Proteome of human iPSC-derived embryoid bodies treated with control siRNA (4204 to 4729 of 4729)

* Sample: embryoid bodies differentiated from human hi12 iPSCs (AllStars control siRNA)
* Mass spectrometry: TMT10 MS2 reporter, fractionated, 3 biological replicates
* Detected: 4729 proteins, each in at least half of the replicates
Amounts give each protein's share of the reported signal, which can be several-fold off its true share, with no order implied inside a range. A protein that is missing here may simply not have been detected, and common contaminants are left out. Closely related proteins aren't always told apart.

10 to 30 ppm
gene,protein
APOO,MICOS complex subunit MIC26
C17orf75,Protein Njmu-R1
EGFLAM,Pikachurin
STK4,Serine/threonine-protein kinase 4
WDFY3,WD repeat and FYVE domain-containing protein 3
ZWINT,Outer kinetochore KNL1 complex subunit ZWINT

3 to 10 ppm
gene name,protein name
ABI2,Abl interactor 2
ADO,2-aminoethanethiol dioxygenase
AFG2B,ATPase family gene 2 protein homolog B
AGPAT5,1-acyl-sn-glycerol-3-phosphate acyltransferase epsilon
AGTPBP1,Cytosolic carboxypeptidase 1
ALDH1A2,Retinal dehydrogenase 2
ALG1,Chitobiosyldiphosphodolichol beta-mannosyltransferase
ANAPC4,Anaphase-promoting complex subunit 4
AP5M1,AP-5 complex subunit mu-1
APBB1,Amyloid beta precursor protein binding family B member 1
ARHGEF11,Rho guanine nucleotide exchange factor 11
ARHGEF16,Rho guanine nucleotide exchange factor 16
ARL6,ADP-ribosylation factor-like protein 6
ARMC10,Armadillo repeat-containing protein 10
ARSA,Arylsulfatase A
ATAD2B,ATPase family AAA domain-containing protein 2B
ATP11A,Phospholipid-transporting ATPase IH
ATP6V1D,V-type proton ATPase subunit D
AURKB,Aurora kinase B
B3GLCT,"Beta-1,3-glucosyltransferase"
BBX,HMG box transcription factor BBX
BCAS3,BCAS3 microtubule associated cell migration factor
BCL2L1,Bcl-2-like protein 1
BCL9,B-cell CLL/lymphoma 9 protein
BCL9L,B-cell CLL/lymphoma 9-like protein
BICRA,BRD4-interacting chromatin-remodeling complex-associated protein
BORCS5,BLOC-1-related complex subunit 5
BRD7,Bromodomain-containing protein 7
BRD9,Bromodomain-containing protein 9
BRI3BP,BRI3-binding protein
BRMS1L,Breast cancer metastasis-suppressor 1-like protein
C15orf40,UPF0235 protein C15orf40
C19orf25,UPF0449 protein C19orf25
C1GALT1C1,C1GALT1-specific chaperone 1
C1orf174,UPF0688 protein C1orf174
CACTIN,Splicing factor Cactin
CADM1,Cell adhesion molecule 1
CAMK2G,Calcium/calmodulin-dependent protein kinase type II subunit gamma
CARD10,Caspase recruitment domain-containing protein 10
CCDC43,Coiled-coil domain-containing protein 43
CCDC51,Mitochondrial potassium channel
CCNB2,G2/mitotic-specific cyclin-B2
CCNYL1,Cyclin-Y-like protein 1
CDC42EP1,Cdc42 effector protein 1
CDC7,Cell division cycle 7-related protein kinase
CDCA2,Cell division cycle-associated protein 2
CDK12/CDK13,Cyclin-dependent kinase 12
CDK7,Cyclin-dependent kinase 7
CDS2,Phosphatidate cytidylyltransferase 2
CENPH,Centromere protein H
CEP131,Centrosomal protein of 131 kDa
CEP97,Centrosomal protein of 97 kDa
CES1,Liver carboxylesterase 1
CETN2,Centrin-2
CHD3,Chromodomain-helicase-DNA-binding protein 3
CHML,Rab proteins geranylgeranyltransferase component A 2
CHMP7,Charged multivesicular body protein 7
CHN1,N-chimaerin
CHPF2,Chondroitin sulfate glucuronyltransferase
CHRAC1,Chromatin accessibility complex protein 1
CHST14,Carbohydrate sulfotransferase 14
CHURC1,Protein Churchill
CIB1,Calcium and integrin-binding protein 1
CLN5,Ceroid-lipofuscinosis neuronal protein 5
CMTM6,CKLF-like MARVEL transmembrane domain-containing protein 6
COA6,Cytochrome c oxidase assembly factor 6 homolog
COL10A1,Collagen alpha-1(X) chain
COL4A1,Collagen alpha-1(IV) chain
COP1,E3 ubiquitin-protein ligase COP1
COX6A1,"Cytochrome c oxidase subunit 6A1, mitochondrial"
CPXM1,Probable carboxypeptidase X1
CTNNAL1,Alpha-catulin
CUL7,Cullin-7
CXXC1,CXXC-type zinc finger protein 1
CYGB,Cytoglobin
DCAF16,DDB1- and CUL4-associated factor 16
DCBLD2,"Discoidin, CUB and LCCL domain-containing protein 2"
DDHD2,Triacylglycerol hydrolase DDHD2
DENND4C,DENN domain-containing protein 4C
DERL1,Derlin-1
DGKZ,Diacylglycerol kinase zeta
DHX34,Probable ATP-dependent RNA helicase DHX34
DMAP1,DNA methyltransferase 1-associated protein 1
DMXL1,DmX-like protein 1
DNAJC6,Auxilin
DNTTIP1,Deoxynucleotidyltransferase terminal-interacting protein 1
DPH1,2-(3-amino-3-carboxypropyl)histidine synthase subunit 1
DPH2,2-(3-amino-3-carboxypropyl)histidine synthase subunit 2
DTNBP1,Dysbindin
DUSP12,Dual specificity protein phosphatase 12
DYNC1I1,Cytoplasmic dynein 1 intermediate chain 1
DYNC2H1,Cytoplasmic dynein 2 heavy chain 1
E2F4/E2F5,Transcription factor E2F4
ECT2,Protein ECT2
EEF1AKMT2,EEF1A lysine methyltransferase 2
ELP3,Elongator complex protein 3
ENOSF1,Mitochondrial enolase superfamily member 1
ERAL1,"GTPase Era, mitochondrial"
ERCC4,DNA repair endonuclease XPF
EXD2,Exonuclease 3'-5' domain-containing protein 2
EXT2,Exostosin-2
EXTL2,Exostosin-like 2
F8A1,40-kDa huntingtin-associated protein
FAM107B,Protein FAM107B
FAM169A,Soluble lamin-associated protein of 75 kDa
FAM171A2,Protein FAM171A2
FAM193A,Protein FAM193A
FAM210A,Protein FAM210A
FAM83D,Protein FAM83D
FBXL12,F-box/LRR-repeat protein 12
FBXL18,F-box/LRR-repeat protein 18
FBXO3,F-box only protein 3
FIZ1,Flt3-interacting zinc finger protein 1
FKBPL,FK506-binding protein-like
FRMD8,FERM domain-containing protein 8
FSD1,Fibronectin type III and SPRY domain-containing protein 1
FUCA2,Plasma alpha-L-fucosidase
FUT11,GDP-fucose protein O-fucosyltransferase 4
GALNS,N-acetylgalactosamine-6-sulfatase
GATM,"Glycine amidinotransferase, mitochondrial"
GCC1,GRIP and coiled-coil domain-containing protein 1
GGPS1,Geranylgeranyl pyrophosphate synthase
GLCCI1,Glucocorticoid-induced transcript 1 protein
GNAQ,Guanine nucleotide-binding protein G(q) subunit alpha
GPAA1,GPI-anchor transamidase component GPAA1
GPATCH8,G patch domain-containing protein 8
GPC3,Glypican-3
GPN3,GPN-loop GTPase 3
GPR89B/GPR89A,Golgi pH regulator B
GPS2,G protein pathway suppressor 2
GRB10,Growth factor receptor-bound protein 10
GSK3A,Glycogen synthase kinase-3 alpha
GSTM4,
GTF2H2C/GTF2H2,General transcription factor IIH subunit 2-like protein
GTF2H3,General transcription factor IIH subunit 3
GUF1,"Translation factor GUF1, mitochondrial"
HAUS3,HAUS augmin-like complex subunit 3
HAUS5,HAUS augmin-like complex subunit 5
HEATR5A,HEAT repeat-containing protein 5A
HEATR6,HEAT repeat-containing protein 6
HEPH,Hephaestin
HGFAC,Hepatocyte growth factor activator serine protease
HMCES,Abasic site processing protein HMCES
HMCN1,Hemicentin-1
HSPB8,Heat shock protein beta-8
HYCC1,Hyccin
ICE2,Little elongation complex subunit 2
ICMT,Protein-S-isoprenylcysteine O-methyltransferase
IKBKG,NF-kappa-B essential modulator
INTS2,Integrator complex subunit 2
IRF2BP2,Interferon regulatory factor 2-binding protein 2
IRS1,Insulin receptor substrate 1
ISCA2,"Iron-sulfur cluster assembly 2 homolog, mitochondrial"
ITGA9,Integrin alpha-9
JADE3/JADE2,Protein Jade-3
JMJD1C,Probable JmjC domain-containing histone demethylation protein 2C
JUND,Transcription factor JunD
KATNAL1/KATNA1,Katanin p60 ATPase-containing subunit A-like 1
KDM3A,Lysine-specific demethylase 3A
KHDC4,KH homology domain-containing protein 4
KIAA0930,Uncharacterized protein KIAA0930
KIF20B,Kinesin-like protein KIF20B
KNSTRN,Small kinetochore-associated protein
L1CAM,Neural cell adhesion molecule L1
LAD1,Ladinin-1
LDB1,LIM domain-binding protein 1
LIMK2,LIM domain kinase 2
LIN54,Protein lin-54 homolog
LONP2,"Lon protease homolog 2, peroxisomal"
LPCAT3,Lysophospholipid acyltransferase 5
LPCAT4,Lysophospholipid acyltransferase LPCAT4
LRCH4,Leucine-rich repeat and calponin homology domain-containing protein 4
LRRC8D,Volume-regulated anion channel subunit LRRC8D
LYRM4,LYR motif-containing protein 4
LZTS2,Leucine zipper putative tumor suppressor 2
MAP4K2,Mitogen-activated protein kinase kinase kinase kinase 2
MAPDA,N6-Methyl-AMP deaminase
MASP1,Mannan-binding lectin serine protease 1
MCM3AP,Germinal-center associated nuclear protein
MED12,Mediator of RNA polymerase II transcription subunit 12
MED13L,Mediator of RNA polymerase II transcription subunit 13-like
MED27,Mediator of RNA polymerase II transcription subunit 27
METTL1,tRNA (guanine-N(7)-)-methyltransferase
MICAL3,[F-actin]-monooxygenase MICAL3
MICU2,"Calcium uptake protein 2, mitochondrial"
MIER1,Mesoderm induction early response protein 1
MIF4GD,MIF4G domain-containing protein
MINDY3,Ubiquitin carboxyl-terminal hydrolase MINDY-3
MIS18BP1,Mis18-binding protein 1
MLLT1,Protein ENL
MMAB,Corrinoid adenosyltransferase MMAB
MND1,Meiotic nuclear division protein 1 homolog
MPI,Mannose-6-phosphate isomerase
MPP1,55 kDa erythrocyte membrane protein
MRPL30,Large ribosomal subunit protein uL30m
MRPL52,Large ribosomal subunit protein mL52
MRPL55,Large ribosomal subunit protein mL55
MRPS11,Small ribosomal subunit protein uS11m
MRPS21,Small ribosomal subunit protein bS21m
MRPS33,Small ribosomal subunit protein mS33
MRRF,"Ribosome-recycling factor, mitochondrial"
MT-ATP8,ATP synthase F(0) complex subunit 8
MTIF2,"Translation initiation factor IF-2, mitochondrial"
MTIF3,"Translation initiation factor IF-3, mitochondrial"
MTMR1,Phosphatidylinositol-3-phosphate phosphatase MTMR1
NAA30,N-alpha-acetyltransferase 30
NADK2,"NAD kinase 2, mitochondrial"
NAT1,Arylamine N-acetyltransferase 1
NAT14,Probable N-acetyltransferase 14
NAXD,ATP-dependent (S)-NAD(P)H-hydrate dehydratase
NCAPH2,Condensin-2 complex subunit H2
NCK2,Cytoplasmic protein NCK2
NDUFAB1,"Acyl carrier protein, mitochondrial"
NEDD4,E3 ubiquitin-protein ligase NEDD4
NGLY1,Peptide-N(4)-(N-acetyl-beta-glucosaminyl)asparagine amidase
NHSL1,NHS-like protein 1
NME7,Nucleoside diphosphate kinase homolog 7
NMT2,Glycylpeptide N-tetradecanoyltransferase 2
NOA1,Nitric oxide-associated protein 1
NUDT16,U8 snoRNA-decapping enzyme
NVL,Nuclear valosin-containing protein-like
OPA3,Optic atrophy 3 protein
OSBPL11,Oxysterol-binding protein-related protein 11
OSGEP,tRNA N6-adenosine threonylcarbamoyltransferase
PAG1,Phosphoprotein associated with glycosphingolipid-enriched microdomains 1
PALD1,Paladin
PANK2,"Pantothenate kinase 2, mitochondrial"
PANK3,Pantothenate kinase 3
PARD3,Partitioning defective 3 homolog
PASK,PAS domain-containing serine/threonine-protein kinase
PAXIP1,PAX-interacting protein 1
PBX1,Pre-B-cell leukemia transcription factor 1
PCIF1,mRNA (2'-O-methyladenosine-N(6)-)-methyltransferase
PDCD2L,Programmed cell death protein 2-like
PDE6D,"Retinal rod rhodopsin-sensitive cGMP 3',5'-cyclic phosphodiesterase subunit delta"
PDF,"Peptide deformylase, mitochondrial"
PDK3,"[Pyruvate dehydrogenase (acetyl-transferring)] kinase isozyme 3, mitochondrial"
PDZRN3,E3 ubiquitin-protein ligase PDZRN3
PEX19/DCAF8,Peroxisomal biogenesis factor 19
PEX5,Peroxisomal targeting signal 1 receptor
PFDN4,Prefoldin subunit 4
PHF10,PHD finger protein 10
PIAS4,E3 SUMO-protein ligase PIAS4
PLEKHA6,Pleckstrin homology domain-containing family A member 6
PLEKHM2,Pleckstrin homology domain-containing family M member 2
PLSCR3,Phospholipid scramblase 3
PLXND1,Plexin-D1
PMS2,Mismatch repair endonuclease PMS2
POLE2,DNA polymerase epsilon subunit 2
POLR2K,"DNA-directed RNA polymerases I, II, and III subunit RPABC4"
POLR3F,DNA-directed RNA polymerase III subunit RPC6
PPFIBP2,Liprin-beta-2
PPM1F,Protein phosphatase 1F
PPP1R13L,RelA-associated inhibitor
PPP1R9B,Neurabin-2
PRKCZ,Protein kinase C zeta type
PRKD1/PRKD3,Serine/threonine-protein kinase D1
PRODH,"Proline dehydrogenase 1, mitochondrial"
PROM1,Prominin-1
PRPF18,Pre-mRNA-splicing factor 18
PRPF39,Pre-mRNA-processing factor 39
PRRC2B,Protein PRRC2B
PTEN,"Phosphatidylinositol 3,4,5-trisphosphate 3-phosphatase and dual-specificity protein phosphatase PTEN"
PTPN6,Tyrosine-protein phosphatase non-receptor type 6
PTPRA,Receptor-type tyrosine-protein phosphatase alpha
PTPRS,Receptor-type tyrosine-protein phosphatase S
PYCR3,Pyrroline-5-carboxylate reductase 3
QSER1,Glutamine and serine-rich protein 1
QTRT1,Queuine tRNA-ribosyltransferase catalytic subunit 1
RAB24,Ras-related protein Rab-24
RAB4B,Ras-related protein Rab-4B
RABEPK,Rab9 effector protein with kelch motifs
RABIF,Guanine nucleotide exchange factor MSS4
RAD17,Cell cycle checkpoint protein RAD17
RBM19,Probable RNA-binding protein 19
RBM33,RNA-binding protein 33
RERE,Arginine-glutamic acid dipeptide repeats protein
RINT1,RAD50-interacting protein 1
RMND1,Required for meiotic nuclear division protein 1 homolog
RNASET2,Ribonuclease T2
RNF14,E3 ubiquitin-protein ligase RNF14
RNF25,E3 ubiquitin-protein ligase RNF25
RNF31,E3 ubiquitin-protein ligase RNF31
RPF1,Ribosome production factor 1
RPP25,Ribonuclease P protein subunit p25
RPP40,Ribonuclease P protein subunit p40
RPS6KA4,Ribosomal protein S6 kinase alpha-4
RPTOR,Regulatory-associated protein of mTOR
RRM2B,Ribonucleoside-diphosphate reductase subunit M2 B
RRP36/ING2,Ribosomal RNA processing protein 36 homolog
RSBN1L,Lysine-specific demethylase RSBN1L
RTL8A/RTL8B/RTL8C,Retrotransposon Gag-like protein 8A
RTN2,Reticulon-2
SAMD9L,Sterile alpha motif domain-containing protein 9-like
SAP130,Histone deacetylase complex subunit SAP130
SCAF1,"Splicing factor, arginine/serine-rich 19"
SCAMP2,Secretory carrier-associated membrane protein 2
SDE2,Splicing regulator SDE2
SDHC,"Succinate dehydrogenase cytochrome b560 subunit, mitochondrial"
SDHD,"Succinate dehydrogenase [ubiquinone] cytochrome b small subunit, mitochondrial"
SEMA3C,Semaphorin-3C
SENP3,Sentrin-specific protease 3
SENP6,Sentrin-specific protease 6
SETD1A,Histone-lysine N-methyltransferase SETD1A
SETD2,Histone-lysine N-methyltransferase SETD2
SETMAR,Histone-lysine N-methyltransferase SETMAR
SFRP2,Secreted frizzled-related protein 2
SGF29,SAGA-associated factor 29
SH3BGRL2,SH3 domain-binding glutamic acid-rich-like protein 2
SHOC2,Leucine-rich repeat protein SHOC-2
SIRT3,"NAD-dependent protein deacetylase sirtuin-3, mitochondrial"
SKA3,Spindle and kinetochore-associated protein 3
SLC30A9,"Proton-coupled zinc antiporter SLC30A9, mitochondrial"
SLC39A10,Zinc transporter ZIP10
SLC5A6,Sodium-dependent multivitamin transporter
SLC9A6,Sodium/hydrogen exchanger
SMARCAL1,SWI/SNF-related matrix-associated actin-dependent regulator of chromatin subfamily A-like protein 1
SMG5,Nonsense-mediated mRNA decay factor SMG5
SMG8,Nonsense-mediated mRNA decay factor SMG8
SMPDL3B,Acid sphingomyelinase-like phosphodiesterase 3b
SMYD5,Protein-lysine N-trimethyltransferase SMYD5
SNRNP48,U11/U12 small nuclear ribonucleoprotein 48 kDa protein
SNX30,Sorting nexin-30
SNX7,Sorting nexin-7
SORBS1,Sorbin and SH3 domain-containing protein 1
SPC25,Kinetochore protein Spc25
SPDL1,Protein Spindly
SPR,Sepiapterin reductase
SPRYD4,SPRY domain-containing protein 4
ST6GAL1,"Beta-galactoside alpha-2,6-sialyltransferase 1"
STK11,Serine/threonine-protein kinase STK11
SUCO,SUN domain-containing ossification factor
SUDS3,Sin3 histone deacetylase corepressor complex component SDS3
SUFU,Suppressor of fused homolog
SURF1,Surfeit locus protein 1
SVBP,Small vasohibin-binding protein
SYNGR1,Synaptogyrin-1
SYNJ1,Synaptojanin-1
SYNPO,Synaptopodin
TAB2,TGF-beta-activated kinase 1 and MAP3K7-binding protein 2
TAF9/TAF9B,Transcription initiation factor TFIID subunit 9
TANC1,Protein TANC1
TANGO6,Transport and Golgi organization protein 6 homolog
TAOK2,Serine/threonine-protein kinase TAO2
TASOR,Protein TASOR
TBC1D10A,TBC1 domain family member 10A
TBC1D5,TBC1 domain family member 5
TCF3,Transcription factor E2-alpha
TERF2IP,Telomeric repeat-binding factor 2-interacting protein 1
TFB1M,"Dimethyladenosine transferase 1, mitochondrial"
TGOLN2,Trans-Golgi network integral membrane protein 2
THG1L,Probable tRNA(His) guanylyltransferase
TIMM17A,Mitochondrial import inner membrane translocase subunit Tim17-A
TIMM17B,Mitochondrial import inner membrane translocase subunit Tim17-B
TJAP1,Tight junction-associated protein 1
TMEM88,Transmembrane protein 88
TMLHE,"Trimethyllysine dioxygenase, mitochondrial"
TNFAIP3,Tumor necrosis factor alpha-induced protein 3
TNIK,TRAF2 and NCK-interacting protein kinase
TPST1,Protein-tyrosine sulfotransferase 1
TRAF2,TNF receptor-associated factor 2
TRAF6,TNF receptor-associated factor 6
TRAPPC1,Trafficking protein particle complex subunit 1
TRAPPC2B/TRAPPC2,Trafficking protein particle complex subunit 2B
TRIM2,Tripartite motif-containing protein 2
TRIM27,Zinc finger protein RFP
TRMT10A,tRNA methyltransferase 10 homolog A
TRMT11,tRNA (guanine(10)-N(2))-methyltransferase TRMT11
TSR3,18S rRNA aminocarboxypropyltransferase
TTC19,"Tetratricopeptide repeat protein 19, mitochondrial"
TTC28,Tetratricopeptide repeat protein 28
TTF2,Transcription termination factor 2
TUBGCP4,Gamma-tubulin complex component 4
TUT4,Terminal uridylyltransferase 4
TYMS,Thymidylate synthase
UBAP1,Ubiquitin-associated protein 1
UBR1,E3 ubiquitin-protein ligase UBR1
UBR2,E3 ubiquitin-protein ligase UBR2
UBR3,E3 ubiquitin-protein ligase UBR3
UGCG,Ceramide glucosyltransferase
UQCC1,Ubiquinol-cytochrome c reductase complex assembly factor 1
URI1,Unconventional prefoldin RPB5 interactor 1
USF1,Upstream stimulatory factor 1
USP26,Ubiquitin carboxyl-terminal hydrolase 26
UXS1,UDP-glucuronic acid decarboxylase 1
VPS26B,Vacuolar protein sorting-associated protein 26B
VWA8,von Willebrand factor A domain-containing protein 8
WBP4,WW domain-binding protein 4
WDR48,WD repeat-containing protein 48
WDR55,WD repeat-containing protein 55
WDR62,WD repeat-containing protein 62
WDR7,WD repeat-containing protein 7
WDR89,WD repeat-containing protein 89
WDR91,WD repeat-containing protein 91
WRAP53,Telomerase Cajal body protein 1
WRN,Bifunctional 3'-5' exonuclease/ATP-dependent helicase WRN
WWP2,NEDD4-like E3 ubiquitin-protein ligase WWP2
XPNPEP3,Xaa-Pro aminopeptidase 3
YIF1B,Protein YIF1B
ZDHHC20,Palmitoyltransferase ZDHHC20
ZEB2,Zinc finger E-box-binding homeobox 2
ZFC3H1,Zinc finger C3H1 domain-containing protein
ZFY/ZFX,Zinc finger Y-chromosomal protein
ZFYVE21,Zinc finger FYVE domain-containing protein 21
ZGPAT,Zinc finger CCCH-type with G patch domain-containing protein
ZHX2,Zinc fingers and homeoboxes protein 2
ZNF330,Zinc finger protein 330
ZNF343,Zinc finger protein 343
ZNF362/ZNF384,Zinc finger protein 362

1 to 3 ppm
gene,name
ABCC5,ATP-binding cassette sub-family C member 5
AMDHD2,N-acetylglucosamine-6-phosphate deacetylase
ANKRD40,Ankyrin repeat domain-containing protein 40
ANKRD54,Ankyrin repeat domain-containing protein 54
ARHGAP6,Rho GTPase-activating protein 6
ATG9A,Autophagy-related protein 9A
BCAR3,Breast cancer anti-estrogen resistance protein 3
C2orf49,Ashwin
CABIN1,Calcineurin-binding protein cabin-1
CCDC8,Coiled-coil domain-containing protein 8
CCND2,G1/S-specific cyclin-D2
CDR2,Cerebellar degeneration-related protein 2
CNNM4,Metal transporter CNNM4
DENND5A,DENN domain-containing protein 5A
DGCR8,Microprocessor complex subunit DGCR8
DHODH,"Dihydroorotate dehydrogenase (quinone), mitochondrial"
DNAJB5,DnaJ homolog subfamily B member 5
ELP4,Elongator complex protein 4
ENO3,Beta-enolase
ENTPD4,Ectonucleoside triphosphate diphosphohydrolase 4
EYA3,Protein phosphatase EYA3
FADD,FAS-associated death domain protein
GALC,Galactocerebrosidase
GMEB2,Glucocorticoid modulatory element-binding protein 2
GUSB,Beta-glucuronidase
HAUS1,HAUS augmin-like complex subunit 1
HIRIP3,HIRA-interacting protein 3
HMG20A,High mobility group protein 20A
HYI,Putative hydroxypyruvate isomerase
IFT140,Intraflagellar transport protein 140 homolog
IFT56,Intraflagellar transport protein 56
IGSF10,Immunoglobulin superfamily member 10
INPP4A,Inositol polyphosphate-4-phosphatase type I A
INTS15,Integrator complex subunit 15
KHNYN,Protein KHNYN
LRRC1,Leucine-rich repeat-containing protein 1
MAGI1,"Membrane-associated guanylate kinase, WW and PDZ domain-containing protein 1"
MAN1A2,"Mannosyl-oligosaccharide 1,2-alpha-mannosidase IB"
MBD1,Methyl-CpG-binding domain protein 1
MED14,Mediator of RNA polymerase II transcription subunit 14
MED22,Mediator of RNA polymerase II transcription subunit 22
MIDEAS,Mitotic deacetylase-associated SANT domain protein
MLX,Max-like protein X
MTMR10,Myotubularin-related protein 10
MTTP,Microsomal triglyceride transfer protein large subunit
NCOR1,Nuclear receptor corepressor 1
NKIRAS1,NF-kappa-B inhibitor-interacting Ras-like protein 1
NSMCE2,E3 SUMO-protein ligase NSE2
OSBPL6,Oxysterol-binding protein-related protein 6
OXNAD1,Oxidoreductase NAD-binding domain-containing protein 1
PAN2,PAN2-PAN3 deadenylation complex catalytic subunit PAN2
PCYOX1L,Prenylcysteine oxidase 1-like
PI4K2B,Phosphatidylinositol 4-kinase type 2-beta
PIAS2,E3 SUMO-protein ligase PIAS2
PIK3CA,"Phosphatidylinositol 4,5-bisphosphate 3-kinase catalytic subunit alpha isoform"
PLEKHA7,Pleckstrin homology domain-containing family A member 7
PMS1,PMS1 protein homolog 1
POGK,Pogo transposable element with KRAB domain
POLG,DNA polymerase subunit gamma-1
POLI,DNA polymerase iota
POLRMT,"DNA-directed RNA polymerase, mitochondrial"
PPP1R14A,Protein phosphatase 1 regulatory subunit 14A
PTAR1,Protein prenyltransferase alpha subunit repeat-containing protein 1
PTBP3,Polypyrimidine tract-binding protein 3
RAPGEF6,Rap guanine nucleotide exchange factor 6
RARS2,"Probable arginine--tRNA ligase, mitochondrial"
RAVER2,Ribonucleoprotein PTB-binding 2
RBSN,Rabenosyn-5
RICTOR,Rapamycin-insensitive companion of mTOR
ROGDI,Protein rogdi homolog
SIPA1,Signal-induced proliferation-associated protein 1
SNX16,Sorting nexin-16
SNX33,Sorting nexin-33
SYNRG,Synergin gamma
TBCK,TBC domain-containing protein kinase-like protein
TMEM131,Transmembrane protein 131
TRAFD1,TRAF-type zinc finger domain-containing protein 1
TRIM3,Tripartite motif-containing protein 3
TRIM59/IFT80,Tripartite motif-containing protein 59
TSC1,Hamartin
TSEN34,tRNA-splicing endonuclease subunit Sen34
TTI2,TELO2-interacting protein 2
TTL,Tubulin--tyrosine ligase
TTLL4,Tubulin monoglutamylase TTLL4
TUT1,Speckle targeted PIP5K1A-regulated poly(A) polymerase
UBAC1,Ubiquitin-associated domain-containing protein 1
URB2,Unhealthy ribosome biogenesis protein 2 homolog
USP34,Ubiquitin carboxyl-terminal hydrolase 34
VTI1A,Vesicle transport through interaction with t-SNAREs homolog 1A
ZFAND2B,AN1-type zinc finger protein 2B
ZFYVE26,Zinc finger FYVE domain-containing protein 26
ZNHIT2,Zinc finger HIT domain-containing protein 2

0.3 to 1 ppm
gene name,protein name
ABCB6,ATP-binding cassette sub-family B member 6
B3GALT6,"Beta-1,3-galactosyltransferase 6"
CBX8,Chromobox protein homolog 8
DOCK6,Dedicator of cytokinesis protein 6
GAN,Gigaxonin
HPS6,BLOC-2 complex member HPS6
LPGAT1,Acyl-CoA:lysophosphatidylglycerol acyltransferase 1
LRRC14,Leucine-rich repeat-containing protein 14
MAPKAP1,Target of rapamycin complex 2 subunit MAPKAP1
MGRN1,E3 ubiquitin-protein ligase MGRN1
NDEL1,Nuclear distribution protein nudE-like 1
SLC35F2,Solute carrier family 35 member F2
SMDT1,"Essential MCU regulator, mitochondrial"
STARD7,"StAR-related lipid transfer protein 7, mitochondrial"
XPA,DNA repair protein complementing XP-A cells

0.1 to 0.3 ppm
gene,description
ABCB8,Mitochondrial potassium channel ATP-binding subunit
RBM47,RNA-binding protein 47
THBS3,Thrombospondin-3
XPR1,Solute carrier family 53 member 1